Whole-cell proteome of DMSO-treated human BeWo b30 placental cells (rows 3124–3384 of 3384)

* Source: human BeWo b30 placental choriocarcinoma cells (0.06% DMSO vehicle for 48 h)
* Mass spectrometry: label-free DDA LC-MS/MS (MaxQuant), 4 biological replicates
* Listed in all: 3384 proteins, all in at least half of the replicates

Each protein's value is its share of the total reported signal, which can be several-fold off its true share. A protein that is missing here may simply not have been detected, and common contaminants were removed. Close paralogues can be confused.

* VPS37B; 3.4 ppm
* ROCK1; 3.4 ppm
* TBC1D4; 3.4 ppm
* PDLIM2; 3.4 ppm
* COPA; 3.4 ppm
* TAF6; 3.4 ppm
* RAB3GAP1; 3.4 ppm
* TANC2; 3.4 ppm
* RAB35; 3.4 ppm
* MYBL2; 3.4 ppm
* TECR; 3.4 ppm
* IPO9; 3.3 ppm
* KDM2B; 3.3 ppm
* C1orf52; 3.3 ppm
* RAP1A; 3.3 ppm
* TEX264; 3.3 ppm
* SIKE1; 3.3 ppm
* PRPS1; 3.3 ppm
* SYK; 3.3 ppm
* TRMT6; 3.3 ppm
* HAUS8; 3.3 ppm
* MASTL; 3.3 ppm
* SPAST; 3.3 ppm
* SUZ12; 3.3 ppm
* KHDRBS3; 3.3 ppm
* BST2; 3.3 ppm
* ZNF511; 3.2 ppm
* RFX1; 3.2 ppm
* GNAI3; 3.2 ppm
* EXOC7; 3.2 ppm
* SS18L2; 3.2 ppm
* AHCYL2; 3.2 ppm
* MINK1; 3.2 ppm
* LDLR; 3.2 ppm
* NHS; 3.2 ppm
* BBX; 3.2 ppm
* PCBD1; 3.1 ppm
* NSRP1; 3.1 ppm
* TNRC6B; 3.1 ppm
* SCNM1; 3.1 ppm
* FKBP7; 3.1 ppm
* BIN2; 3.1 ppm
* PTGR1; 3.1 ppm
* KCTD15; 3.1 ppm
* HDDC3; 3 ppm
* BPNT1; 3 ppm
* XPNPEP1; 3 ppm
* AARSD1; 3 ppm
* MYL3; 3 ppm
* RABEP2; 3 ppm
* BNIP3; 3 ppm
* SUGP2; 3 ppm
* PIK3R1; 3 ppm
* ZNF385A; 3 ppm
* PTER; 3 ppm
* AJUBA; 2.9 ppm
* FAU; 2.9 ppm
* GSTM2; 2.9 ppm
* CXXC1; 2.9 ppm
* CCDC50; 2.9 ppm
* SPTBN5; 2.9 ppm
* OTULIN; 2.9 ppm
* RASAL2; 2.9 ppm
* HABP4; 2.9 ppm
* RUNX1; 2.9 ppm
* ZNF609; 2.9 ppm
* C1orf21; 2.9 ppm
* POMK; 2.9 ppm
* COL21A1; 2.9 ppm
* NIT1; 2.8 ppm
* ARF5; 2.8 ppm
* PPP4R1; 2.8 ppm
* ZNRF2; 2.8 ppm
* GLUL; 2.8 ppm
* NAXD; 2.8 ppm
* PSMD5; 2.8 ppm
* ARHGAP21; 2.8 ppm
* NOP53; 2.8 ppm
* PDE12; 2.8 ppm
* PLEKHF1; 2.8 ppm
* C1orf174; 2.8 ppm
* MRPL45; 2.8 ppm
* TLK2; 2.8 ppm
* HADH; 2.7 ppm
* DRG1; 2.7 ppm
* SPCS1; 2.7 ppm
* ATP2B2; 2.7 ppm
* RASSF2; 2.7 ppm
* ASNS; 2.7 ppm
* RIOX1; 2.7 ppm
* GFM1; 2.7 ppm
* GINS1; 2.7 ppm
* DHPS; 2.6 ppm
* GGPS1; 2.6 ppm
* GPX4; 2.6 ppm
* SRGAP2; 2.6 ppm
* KIF20A; 2.6 ppm
* P3H4; 2.6 ppm
* NFE2L3; 2.6 ppm
* PWWP2A; 2.6 ppm
* RBM28; 2.6 ppm
* ARPC4; 2.5 ppm
* TOE1; 2.5 ppm
* DNAJB4; 2.5 ppm
* FDFT1; 2.5 ppm
* PPP1R9A; 2.5 ppm
* SGTB; 2.4 ppm
* BIN3; 2.4 ppm
* TACO1; 2.4 ppm
* FAM98A; 2.4 ppm
* AGK; 2.4 ppm
* LIMCH1; 2.4 ppm
* CDK2; 2.4 ppm
* CENPC; 2.4 ppm
* RAB5B; 2.4 ppm
* SMU1; 2.4 ppm
* PPP1R18; 2.4 ppm
* RBM6; 2.4 ppm
* ARF6; 2.4 ppm
* MYO18A; 2.4 ppm
* ERBIN; 2.4 ppm
* PHLDB1; 2.4 ppm
* XRCC4; 2.4 ppm
* INO80C; 2.4 ppm
* CDCA7; 2.4 ppm
* FLII; 2.4 ppm
* SERPINB6; 2.4 ppm
* NOTCH3; 2.3 ppm
* HRAS; 2.3 ppm
* ANKMY2; 2.3 ppm
* MOCS2; 2.3 ppm
* SCRIB; 2.3 ppm
* TINAGL1; 2.3 ppm
* DDX24; 2.3 ppm
* ITSN2; 2.3 ppm
* TRUB1; 2.3 ppm
* TTK; 2.2 ppm
* CD9; 2.2 ppm
* RBM45; 2.2 ppm
* FILIP1L; 2.2 ppm
* VTCN1; 2.2 ppm
* FXR2; 2.2 ppm
* CEP85L; 2.2 ppm
* MBIP; 2.1 ppm
* LARP1B; 2.1 ppm
* ASPH; 2.1 ppm
* R3HDM1; 2.1 ppm
* TBCEL; 2 ppm
* TANK; 2 ppm
* RP9; 1.9 ppm
* NMT1; 1.9 ppm
* CCDC22; 1.9 ppm
* ZNF346; 1.9 ppm
* TGFB1I1; 1.9 ppm
* CLSPN; 1.9 ppm
* MSN; 1.9 ppm
* TP53I3; 1.9 ppm
* BOD1; 1.9 ppm
* ANKRD20A3P; 1.8 ppm
* NDUFA10; 1.8 ppm
* HSPB1; 1.8 ppm
* GIGYF1; 1.8 ppm
* NCBP1; 1.8 ppm
* WASH6P; 1.8 ppm
* CORO2A; 1.8 ppm
* MLLT1; 1.8 ppm
* RPGRIP1; 1.7 ppm
* JARID2; 1.7 ppm
* MAPRE2; 1.7 ppm
* DIS3L2; 1.7 ppm
* UBR5; 1.7 ppm
* DTNBP1; 1.7 ppm
* CWC25; 1.7 ppm
* PRCP; 1.7 ppm
* CASP7; 1.7 ppm
* TXLNG; 1.7 ppm
* LNPEP; 1.6 ppm
* BTAF1; 1.6 ppm
* SUPT7L; 1.6 ppm
* MSL1; 1.6 ppm
* NAA30; 1.6 ppm
* PFKM; 1.6 ppm
* AMOTL2; 1.6 ppm
* NCAPH2; 1.6 ppm
* GFUS; 1.6 ppm
* PHYHD1; 1.5 ppm
* MYLK; 1.5 ppm
* SASS6; 1.5 ppm
* NATD1; 1.5 ppm
* HEMK2; 1.5 ppm
* EZH2; 1.5 ppm
* GIPC1; 1.5 ppm
* MAP1A; 1.5 ppm
* GTF3C1; 1.5 ppm
* NUP88; 1.4 ppm
* RRAS2; 1.4 ppm
* HLA-E; 1.4 ppm
* SAMD1; 1.4 ppm
* FN1; 1.4 ppm
* ERVH48-1; 1.4 ppm
* RGPD4; 1.4 ppm
* VCPIP1; 1.4 ppm
* BLMH; 1.4 ppm
* OSGEP; 1.3 ppm
* EPN2; 1.3 ppm
* DNAJB2; 1.3 ppm
* PES1; 1.3 ppm
* RILPL1; 1.3 ppm
* MACO1; 1.3 ppm
* RPA1; 1.3 ppm
* RBM34; 1.2 ppm
* CPPED1; 1.2 ppm
* PMM1; 1.2 ppm
* GNL1; 1.2 ppm
* ACD; 1.2 ppm
* GCN1; 1.2 ppm
* ZNF428; 1.2 ppm
* RMDN1; 1.2 ppm
* AHDC1; 1.2 ppm
* CPT2; 1.2 ppm
* RALB; 1.1 ppm
* GAN; 1.1 ppm
* EHMT2; 1.1 ppm
* TMPRSS11A; 1.1 ppm
* STXBP1; 1.1 ppm
* MAGEA9; 1.1 ppm
* LRSAM1; 1.1 ppm
* LILRA3; 1.1 ppm
* NIN; 1.1 ppm
* COPRS; 1.1 ppm
* BET1L; 1 ppm
* C11orf52; 1 ppm
* HECTD4; 1 ppm
* ANKRD20A12P; 0.96 ppm
* POLR1E; 0.94 ppm
* PTPRD; 0.91 ppm
* SRSF8; 0.9 ppm
* NCOA3; 0.9 ppm
* GBE1; 0.85 ppm
* SETD1A; 0.83 ppm
* CCDC134; 0.83 ppm
* ATAD3A; 0.83 ppm
* LAS1L; 0.82 ppm
* USE1; 0.81 ppm
* NPLOC4; 0.78 ppm
* PRR12; 0.77 ppm
* USP16; 0.76 ppm
* CCDC91; 0.73 ppm
* EIF4G3; 0.72 ppm
* GULP1; 0.7 ppm
* CLASP1; 0.69 ppm
* SIPA1L1; 0.66 ppm
* DHX37; 0.64 ppm
* VCAN; 0.63 ppm
* C6orf132; 0.62 ppm
* LEMD3; 0.6 ppm
* PDXK; 0.58 ppm
* AEBP2; 0.55 ppm
* NF2; 0.46 ppm
* UACA; 0.4 ppm
* CAVIN3; 0.19 ppm